Glutamate decarboxylase (GAD1) in Candida albicans [A0A1D8PF79]

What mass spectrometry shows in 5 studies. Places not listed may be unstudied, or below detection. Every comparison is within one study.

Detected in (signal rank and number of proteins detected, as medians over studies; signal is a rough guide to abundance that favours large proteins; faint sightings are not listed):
- cultured cells | rank 170 of 3600 (3 studies, 130 to 240)
- bone marrow-derived macrophages (Mus musculus with Candida albicans) | rank 1100 of 9300 (1 study)

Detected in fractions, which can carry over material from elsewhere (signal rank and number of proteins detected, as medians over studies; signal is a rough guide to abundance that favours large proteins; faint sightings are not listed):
- biofilm, extracellular vesicles | rank 27 of 400 (1 study)

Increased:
- Lee medium vs YNB minimal medium [Candida albicans SC5314 cells]: 3x (n=4)
- gid5 deletion vs wild type [Candida albicans cells]: 1.7x (n=3)
- gid4 deletion vs wild type, before copper stress [Candida albicans cells]: 1.7x (n=3)

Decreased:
- Spider medium vs YNB minimal medium [Candida albicans SC5314 cells]: 1.6x (n=4)